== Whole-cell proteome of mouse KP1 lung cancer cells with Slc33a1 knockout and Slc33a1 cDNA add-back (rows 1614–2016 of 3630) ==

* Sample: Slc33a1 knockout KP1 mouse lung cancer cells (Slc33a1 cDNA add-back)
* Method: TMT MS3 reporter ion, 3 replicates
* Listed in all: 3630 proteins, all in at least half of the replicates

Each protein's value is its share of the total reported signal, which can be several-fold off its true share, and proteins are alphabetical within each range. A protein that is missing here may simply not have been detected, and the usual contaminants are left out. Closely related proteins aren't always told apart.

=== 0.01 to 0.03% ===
* Abcb1b ATP-dependent translocase ABCB1
* Abcb7 Iron-sulfur clusters transporter ABCB7, mitochondrial
* Abi1 Abl interactor 1
* Abr Active breakpoint cluster region-related protein
* Acaca Acetyl-CoA carboxylase 1
* Acin1 Apoptotic chromatin condensation inducer in the nucleus
* Acot7 Cytosolic acyl coenzyme A thioester hydrolase
* Acot8 Acyl-coenzyme A thioesterase 8
* Acp2 Lysosomal acid phosphatase
* Add1 Alpha-adducin
* Add2 Beta-adducin
* Adgrl3 Adhesion G protein-coupled receptor L3
* Adss2 Adenylosuccinate synthetase isozyme 2
* Afg1l AFG1-like ATPase
* Aip AH receptor-interacting protein
* Ak4 Adenylate kinase 4, mitochondrial
* Akap8 A-kinase anchor protein 8
* Aldh4a1 Delta-1-pyrroline-5-carboxylate dehydrogenase, mitochondrial
* Aldh5a1 Succinate-semialdehyde dehydrogenase, mitochondrial
* Anp32e Acidic leucine-rich nuclear phosphoprotein 32 family member E
* Ap1g1 AP-1 complex subunit gamma
* Ap1m1 AP-1 complex subunit mu-1
* Apbb2 Amyloid-beta A4 precursor protein-binding family B member 2
* Apool MICOS complex subunit Mic27
* Arf4 ADP-ribosylation factor 4
* Arfgap1 ADP-ribosylation factor GTPase-activating protein 1
* Armc8 Armadillo repeat-containing protein 8
* Atf7ip Activating transcription factor 7-interacting protein 1
* Atp5f1d ATP synthase F(1) complex subunit delta, mitochondrial
* Atp5mj ATP synthase F(0) complex subunit j, mitochondrial
* Bak1 Bcl-2 homologous antagonist/killer
* Bcar1 Breast cancer anti-estrogen resistance protein 1
* Bcat2 Branched-chain-amino-acid aminotransferase, mitochondrial
* Bcl7b B-cell CLL/lymphoma 7 protein family member B
* Bin1 Bin1 protein
* Bri3bp BRI3-binding protein
* Btf3l4 Transcription factor BTF3 homolog 4
* Bub3 Mitotic checkpoint protein BUB3
* Bzw2 eIF5-mimic protein 1
* Ca5b Carbonic anhydrase 5B, mitochondrial
* Camlg Guided entry of tail-anchored proteins factor CAMLG
* Capn1 Calpain-1 catalytic subunit
* Casp3 Caspase-3
* Cbx5 Chromobox protein homolog 5
* Ccdc12 Coiled-coil domain-containing protein 12
* Ccdc124 Coiled-coil domain-containing protein 124
* Cdc16 Cell division cycle protein 16 homolog
* Cdk5rap3 CDK5 regulatory subunit-associated protein 3
* Cds2 Phosphatidate cytidylyltransferase 2
* Cdv3 Protein CDV3
* Cemip2 Cell surface hyaluronidase
* Cep55 Centrosomal protein of 55 kDa
* Cfap20 Cilia- and flagella-associated protein 20
* Chlsn Cholesin
* Cisd3 CDGSH iron-sulfur domain-containing protein 3, mitochondrial
* Clasp1 CLIP-associating protein 1
* Clca3a1 Calcium-activated chloride channel regulator 3A-1
* Coa3 Cytochrome c oxidase assembly factor 3 homolog, mitochondrial
* Cops4 COP9 signalosome complex subunit 4
* Cops7a COP9 signalosome complex subunit 7a
* Copz1 Coatomer subunit zeta-1
* Coq9 Ubiquinone biosynthesis protein COQ9, mitochondrial
* Cpsf2 Cleavage and polyadenylation specificity factor subunit 2
* Cpsf7 Cleavage and polyadenylation specificity factor subunit 7
* Creld1 Protein disulfide isomerase Creld1
* Creld2 Protein disulfide isomerase Creld2
* Csnk2a2 Casein kinase II subunit alpha'
* Ctnnbl1 Beta-catenin-like protein 1
* Ctsz Cathepsin Z
* Cux1 Homeobox protein cut-like
* Cwc27 Spliceosome-associated protein CWC27 homolog
* Cyb5a Cytochrome b5
* Dag1 Dystroglycan 1
* Ddx10 Probable ATP-dependent RNA helicase DDX10
* Ddx28 Probable ATP-dependent RNA helicase DDX28
* Decr1 2,4-dienoyl-CoA reductase [(3E)-enoyl-CoA-producing], mitochondrial
* Denr Density-regulated protein
* Dhx38 RNA helicase
* Dlgap4 Disks large-associated protein 4
* Dmap1 DNA methyltransferase 1-associated protein 1
* Dnajb1 DnaJ homolog subfamily B member 1
* Dnajc16 DnaJ homolog subfamily C member 16
* Dnajc8 DnaJ homolog subfamily C member 8
* Dock11 Dedicator of cytokinesis protein 11
* Drg2 Developmentally-regulated GTP-binding protein 2
* Dync1i2 Cytoplasmic dynein 1 intermediate chain 2
* Dynlrb1 Dynein light chain roadblock
* Echdc3 Enoyl-CoA hydratase domain-containing protein 3, mitochondrial
* Echs1 Enoyl-CoA hydratase, mitochondrial
* Ect2 Protein ECT2
* Edc3 Enhancer of mRNA-decapping protein 3
* Efnb2 Ephrin-B2
* Ehmt1 Histone-lysine N-methyltransferase EHMT1
* Eif1ax Eukaryotic translation initiation factor 1A, X-chromosomal
* Eif2ak2 Interferon-induced, double-stranded RNA-activated protein kinase
* Eif2b4 Translation initiation factor eIF-2B subunit delta
* Eif3k Eukaryotic translation initiation factor 3 subunit K
* Eif4e Eukaryotic translation initiation factor 4E
* Elob Elongin-B
* Emc2 ER membrane protein complex subunit 2
* Emc7 Endoplasmic reticulum membrane protein complex subunit 7
* Ep400 E1A-binding protein p400
* Epdr1 Mammalian ependymin-related protein 1
* Eral1 GTPase Era, mitochondrial
* Exoc4 Exocyst complex component 4
* Exosc3 Exosome complex component RRP40
* F2r Proteinase-activated receptor 1
* Fam177a1 Protein FAM177A1
* Fam210a Protein FAM210A
* Fech Ferrochelatase, mitochondrial
* Fermt2 Fermitin family homolog 2
* Frg1 Protein FRG1
* Gabarapl2 Gamma-aminobutyric acid receptor-associated protein-like 2
* Gapvd1 GTPase-activating protein and VPS9 domain-containing protein 1
* Gdi1 Rab GDP dissociation inhibitor alpha
* Gfpt1 Glutamine--fructose-6-phosphate aminotransferase [isomerizing] 1
* Ghitm Growth hormone-inducible transmembrane protein
* Gid8 Glucose-induced degradation protein 8 homolog
* Gmfb Glia maturation factor beta
* Golga4 Golgin subfamily A member 4
* Golm1 Golgi membrane protein 1
* Gpt2 Alanine aminotransferase 2
* Grcc10 Protein C10
* Grpel2 GrpE protein homolog 2, mitochondrial
* Grsf1 G-rich sequence factor 1
* Gtf3c3 General transcription factor IIIC, polypeptide 3
* Gtpbp10 GTP-binding protein 10
* Gusb Beta-glucuronidase
* Haspin Serine/threonine-protein kinase haspin
* Hdhd3 Haloacid dehalogenase-like hydrolase domain-containing protein 3
* Hmga2 High mobility group protein HMGI-C
* Hmox1 Heme oxygenase 1
* Hs2st1 Heparan sulfate 2-O-sulfotransferase 1
* Igf1r Insulin-like growth factor 1 receptor
* Igfbp4 Insulin-like growth factor-binding protein 4
* Ikbip Inhibitor of nuclear factor kappa-B kinase-interacting protein
* Impdh2 Inosine-5'-monophosphate dehydrogenase 2
* Ints3 Integrator complex subunit 3
* Ints4 Integrator complex subunit 4
* Irf2bp2 Interferon regulatory factor 2-binding protein 2
* Iscu Iron-sulfur cluster assembly enzyme ISCU
* Isg20l2 Interferon-stimulated 20 kDa exonuclease-like 2
* Isoc2a Isochorismatase domain-containing protein 2A
* Kdsr 3-ketodihydrosphingosine reductase
* Kif20b Kinesin-like protein KIF20B
* Kif2c Kinesin-like protein KIF2C
* Kifc1 Kinesin-like protein KIFC1
* Lamc1 Laminin subunit gamma-1
* Lamtor5 Late endosomal/lysosomal adaptor and MAPK and MTOR activator 5
* Lemd3 Inner nuclear membrane protein Man1
* Llgl1 Lethal(2) giant larvae protein homolog 1
* Lmf2 Lipase maturation factor 2
* Lnpep Leucyl-cystinyl aminopeptidase
* Lpcat4 Lysophospholipid acyltransferase LPCAT4
* Lpp Lipoma-preferred partner homolog
* Lrpap1 Alpha-2-macroglobulin receptor-associated protein
* Lsg1 Large subunit GTPase 1 homolog
* Lsm8 U6 snRNA-associated Sm-like protein LSm8
* Maco1 Macoilin
* Magohb Mago nashi protein
* Magt1 Dolichyl-diphosphooligosaccharide--protein glycosyltransferase subunit MAGT1
* Maip1 m-AAA protease-interacting protein 1, mitochondrial
* Mapk1 Mitogen-activated protein kinase 1
* Med14 Mediator of RNA polymerase II transcription subunit 14
* Med24 Mediator complex subunit 24
* Mepce 7SK snRNA methylphosphate capping enzyme
* Metap1 Methionine aminopeptidase 1
* Micos13 MICOS complex subunit MIC13
* Minpp1 Multiple inositol polyphosphate phosphatase 1
* Mki67 Proliferation marker protein Ki-67
* Mpp7 MAGUK p55 subfamily member 7
* Mri1 Methylthioribose-1-phosphate isomerase
* Mrpl10 Large ribosomal subunit protein uL10m
* Mrpl14 Large ribosomal subunit protein uL14m
* Mrpl19 Large ribosomal subunit protein bL19m
* Mrpl2 Large ribosomal subunit protein uL2m
* Mrpl22 Large ribosomal subunit protein uL22m
* Mrpl23 Large ribosomal subunit protein uL23m
* Mrpl32 Large ribosomal subunit protein bL32m
* Mrpl55 Large ribosomal subunit protein mL55
* Mrps16 Small ribosomal subunit protein bS16m
* Mrps2 Small ribosomal subunit protein uS2m
* Mrps25 Small ribosomal subunit protein mS25
* Mtpap Poly(A) RNA polymerase, mitochondrial
* Mtx1 Metaxin-1
* Nampt Nicotinamide phosphoribosyltransferase
* Napa Alpha-soluble NSF attachment protein
* Napg Gamma-soluble NSF attachment protein
* Ncbp1 Nuclear cap-binding protein subunit 1
* Ncs1 Neuronal calcium sensor 1
* Ndufa8 NADH dehydrogenase [ubiquinone] 1 alpha subcomplex subunit 8
* Nelfb Negative elongation factor B
* Nisch Nischarin
* Nit2 Omega-amidase NIT2
* Nmt2 Glycylpeptide N-tetradecanoyltransferase 2
* Noa1 Nitric oxide-associated protein 1
* Nrd1 Nardilysin, N-arginine dibasic convertase, NRD convertase 1
* Nsmce3 Non-structural maintenance of chromosomes element 3 homolog
* Nt5dc3 5'-nucleotidase domain-containing protein 3
* Nudt8 Mitochondrial coenzyme A diphosphatase NUDT8
* Nudt9 ADP-ribose pyrophosphatase, mitochondrial
* Nup85 Nuclear pore complex protein Nup85
* Ociad2 OCIA domain-containing protein 2
* Osbp Oxysterol-binding protein 1
* Pafah1b2 Platelet-activating factor acetylhydrolase IB subunit alpha2
* Palld Palladin
* Papss1 Bifunctional 3'-phosphoadenosine 5'-phosphosulfate synthase 1
* Paxip1 PAX-interacting protein 1
* Pbdc1 Protein PBDC1
* Pcbd2 Pterin-4-alpha-carbinolamine dehydratase 2
* Pcdh7 Protocadherin 7
* Pcm1 Pericentriolar material 1 protein
* Pcmt1 Protein-L-isoaspartate O-methyltransferase
* Pdha1 Pyruvate dehydrogenase E1 component subunit alpha, somatic form, mitochondrial
* Peak1 Inactive tyrosine-protein kinase PEAK1
* Pebp1 Phosphatidylethanolamine-binding protein 1
* Pfas Phosphoribosylformylglycinamidine synthase
* Pgap1 GPI inositol-deacylase
* Pgm1 Phosphoglucomutase-1
* Phc2 Polyhomeotic-like protein 2
* Phf3 PHD finger protein 3
* Phldb2 Pleckstrin homology-like domain family B member 2
* Pi4k2a Phosphatidylinositol 4-kinase type 2-alpha
* Plin3 Perilipin-3
* Plp2 Proteolipid protein 2
* Plscr3 Phospholipid scramblase 3
* Pnn Pinin
* Pofut2 GDP-fucose protein O-fucosyltransferase 2
* Pold1 DNA polymerase delta catalytic subunit
* Polr3a DNA-directed RNA polymerase subunit
* Ppfibp1 Liprin-beta-1
* Ppp1r12a Protein phosphatase 1 regulatory subunit 12A
* Ppp2ca Serine/threonine-protein phosphatase 2A catalytic subunit alpha isoform
* Ppp2cb Serine/threonine-protein phosphatase 2A catalytic subunit beta isoform
* Ppp2r5d Serine/threonine-protein phosphatase 2A 56 kDa regulatory subunit
* Ppp3ca Protein phosphatase 3 catalytic subunit alpha
* Ppp6r3 Serine/threonine-protein phosphatase 6 regulatory subunit 3
* Prc1 Protein regulator of cytokinesis 1
* Prkar1a cAMP-dependent protein kinase type I-alpha regulatory subunit
* Prkci Protein kinase C iota type
* Psmb1 Proteasome subunit beta type-1
* Psmd5 26S proteasome non-ATPase regulatory subunit 5
* Psme1 Proteasome activator complex subunit 1
* Psme4 Proteasome activator complex subunit 4
* Pspc1 Paraspeckle component 1
* Ptgr3 Prostaglandin reductase-3
* Q9D937 Uncharacterized protein C11orf98 homolog
* Qdpr Dihydropteridine reductase
* Rab11fip1 Rab11 family-interacting protein 1
* Rae1 mRNA export factor
* Rala Ras-related protein Ral-A
* Rap2b Ras-related protein Rap-2b
* Rars2 Probable arginine--tRNA ligase, mitochondrial
* Rbbp5 Retinoblastoma-binding protein 5
* Rbm26 RNA-binding protein 26
* Rbm28 RNA-binding protein 28
* Rbm33 RNA-binding protein 33
* Rbm42 RNA-binding protein 42
* Rfc3 Replication factor C subunit 3
* Rint1 RAD50-interacting protein 1
* Rmdn3 Regulator of microtubule dynamics protein 3
* Rnf40 E3 ubiquitin-protein ligase BRE1B
* Rpa1 Replication protein A subunit
* Rpp30 Ribonuclease P protein subunit p30
* Rps27 Small ribosomal subunit protein eS27
* Sae1 SUMO-activating enzyme subunit 1
* Sap18 18 kDa Sin3-associated polypeptide
* Sar1b Small COPII coat GTPase SAR1B
* Sars Seryl-tRNA synthetase
* Sbds Ribosome maturation protein SBDS
* Sec24c Sec24-related gene family, member C (S. cerevisiae)
* Sephs1 Selenide, water dikinase 1
* Setd3 Actin-histidine N-methyltransferase
* Sf3b6 Splicing factor 3B subunit 6
* Sh3gl1 Endophilin-A2
* Shoc2 Leucine-rich repeat protein SHOC-2
* Sil1 Nucleotide exchange factor SIL1
* Slc12a4 Solute carrier family 12 member 4
* Slc35a4 Probable UDP-sugar transporter protein SLC35A4
* Slc6a6 Sodium- and chloride-dependent taurine transporter
* Slc7a1 High affinity cationic amino acid transporter 1
* Smarcad1 SWI/SNF-related matrix-associated actin-dependent regulator of chromatin subfamily A containing DEAD/H box 1
* Smarcc2 SWI/SNF complex subunit SMARCC2
* Smpd2 Sphingomyelin phosphodiesterase 2
* Snrpa1 U2 small nuclear ribonucleoprotein A'
* Sparc Osteonectin
* Spg7 Mitochondrial inner membrane m-AAA protease component paraplegin
* Src Proto-oncogene tyrosine-protein kinase Src
* Srsf3 Serine/arginine-rich splicing factor 3
* Ssr3 Translocon-associated protein subunit gamma
* Stag2 Cohesin subunit SA-2
* Stk3 Serine/threonine-protein kinase 3
* Stx12 Syntaxin-12
* Stx5 Syntaxin-5
* Stxbp2 Syntaxin-binding protein 2
* Sugp1 SURP and G-patch domain-containing protein 1
* Supt5h Transcription elongation factor SPT5
* Tbl2 Transducin beta-like protein 2
* Tex264 Testis-expressed protein 264 homolog
* Tgoln2 Trans-Golgi network integral membrane protein 2
* Thop1 Thimet oligopeptidase
* Thyn1 Thymocyte nuclear protein 1
* Tial1 Nucleolysin TIAR
* Timm8a1 Mitochondrial import inner membrane translocase subunit Tim8 A
* Tinagl1 Tubulointerstitial nephritis antigen-like
* Tmco1 Calcium load-activated calcium channel
* Tmed4 Transmembrane emp24 domain-containing protein 4
* Tmem109 Voltage-gated monoatomic cation channel TMEM109
* Tnpo3 Transportin-3
* Tomm34 Mitochondrial import receptor subunit TOM34
* Tor1b Torsin-1B
* Tpbg Trophoblast glycoprotein
* Tpp1 Tripeptidyl-peptidase 1
* Trip11 Thyroid hormone receptor interactor 11
* Trnt1 CCA tRNA nucleotidyltransferase 1, mitochondrial
* Tsr1 Pre-rRNA-processing protein TSR1 homolog
* Tubb6 Tubulin beta-6 chain
* Tubg2 Tubulin gamma-2 chain
* U2af1 Splicing factor U2AF 35 kDa subunit
* Uba3 NEDD8-activating enzyme E1 catalytic subunit
* Uba6 Ubiquitin-like modifier-activating enzyme 6
* Ubap2 Ubiquitin-associated protein 2
* Ube2v2 Ubiquitin-conjugating enzyme E2 variant 2
* Ubqln4 Ubiquilin-4
* Vamp8 Vesicle-associated membrane protein 8
* Vps13a Intermembrane lipid transfer protein VPS13A
* Vps26b Vacuolar protein sorting-associated protein 26B
* Wars2 Tryptophan--tRNA ligase, mitochondrial
* Washc5 WASH complex subunit 5
* Wdr18 WD repeat-containing protein 18
* Wdr5 WD repeat-containing protein 5
* Zbtb7a Zinc finger and BTB domain-containing protein 7A
* Zcchc8 Zinc finger CCHC domain-containing protein 8
* Zfr Zinc finger RNA-binding protein
* Zgpat Zinc finger CCCH-type with G patch domain-containing protein
* Znf598 E3 ubiquitin-protein ligase ZNF598
* Znf830 Zinc finger protein 830
* Zw10 Centromere/kinetochore protein zw10 homolog

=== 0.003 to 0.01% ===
* 2200002D01Rik RIKEN cDNA 2200002D01 gene
* Actr10 Actin-related protein 10
* Agk Acylglycerol kinase, mitochondrial
* Akr1b1 Aldo-keto reductase family 1 member B1
* Alg5 Dolichyl-phosphate beta-glucosyltransferase
* Ano1 Anoctamin
* Atpaf2 ATP synthase mitochondrial F1 complex assembly factor 2
* Ccdc51 Mitochondrial potassium channel
* Cdk9 Cyclin-dependent kinase 9
* Cfdp1 Craniofacial development protein 1
* Ddah1 N(G),N(G)-dimethylarginine dimethylaminohydrolase 1
* Echdc2 Enoyl-CoA hydratase domain-containing protein 2, mitochondrial
* Ecsit Evolutionarily conserved signaling intermediate in Toll pathway, mitochondrial
* Elac2 Zinc phosphodiesterase ELAC protein 2
* Emc4 ER membrane protein complex subunit 4
* Fkbp10 Peptidyl-prolyl cis-trans isomerase FKBP10
* Gbf1 Golgi-specific brefeldin A-resistance guanine nucleotide exchange factor 1
* Gm2a Ganglioside GM2 activator
* Gnl3l Guanine nucleotide-binding protein-like 3-like protein
* Gsn Gelsolin
* Hprt1 Hypoxanthine-guanine phosphoribosyltransferase
* Irf2bpl Probable E3 ubiquitin-protein ligase IRF2BPL
* Kras GTPase KRas
* Map1s Microtubule-associated protein 1S
* Map2k1 Dual specificity mitogen-activated protein kinase kinase 1
* Med4 Mediator of RNA polymerase II transcription subunit 4
* Mrps11 28S ribosomal protein S11, mitochondrial
* Ncapg2 Condensin-2 complex subunit G2
* Ndufaf1 Complex I intermediate-associated protein 30, mitochondrial
* Nhsl3 NHS-like protein 3
* Nubpl Iron-sulfur cluster transfer protein NUBPL
* Os9 Protein OS-9
* P10404 MLV-related proviral Env polyprotein
* Palm Paralemmin-1
* Pcca Propionyl-CoA carboxylase alpha chain, mitochondrial
* Pdk1 [Pyruvate dehydrogenase (acetyl-transferring)] kinase isozyme 1, mitochondrial
* Pitpna Phosphatidylinositol transfer protein alpha isoform
* Polr2b DNA-directed RNA polymerase II subunit RPB2
* Ppat Amidophosphoribosyltransferase
* Ppp4c Serine/threonine-protein phosphatase 4 catalytic subunit
* Ppp4r2 Serine/threonine-protein phosphatase 4 regulatory subunit 2
* Ppp4r3b Serine/threonine-protein phosphatase 4 regulatory subunit 3B
* Prpf4 U4/U6 small nuclear ribonucleoprotein Prp4
* Ranbp3 Ran-binding protein 3
* Rbfox2 RNA binding protein fox-1 homolog 2
* Rexo2 Oligoribonuclease, mitochondrial
* Rp2 Protein XRP2
* Rpl37a Large ribosomal subunit protein eL43
* Rtf2 Replication termination factor 2
* Rtn3 Reticulon-3
* Slc1a4 Neutral amino acid transporter A
* Slc4a7 Anion exchange protein
* Sod1 Superoxide dismutase [Cu-Zn]
* Son Protein SON
* Stxbp1 Syntaxin-binding protein 1
* Supv3l1 ATP-dependent RNA helicase SUPV3L1, mitochondrial
* Tbl3 Transducin beta-like protein 3
* Tmem132a Transmembrane protein 132A
* Trmt1l TRMT1-like protein
* Tuba1c Tubulin alpha-1C chain
* Ubr4 E3 ubiquitin-protein ligase UBR4
* Unc45a Protein unc-45 homolog A
* Vamp2 Synaptobrevin-2
* Wars1 Tryptophan--tRNA ligase, cytoplasmic
* Wdr46 WD repeat-containing protein 46